**Ano1 – Anoctamin in Rattus norvegicus**

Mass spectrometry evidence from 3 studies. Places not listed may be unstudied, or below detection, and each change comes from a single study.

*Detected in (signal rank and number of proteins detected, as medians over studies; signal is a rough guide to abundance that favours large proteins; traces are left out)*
- submandibular gland — rank 1500 of 4700 (1 study)
- glomerulus — rank 3900 of 6200 (1 study)
- neurointermediate lobe of pituitary — rank 5200 of 7800 (1 study)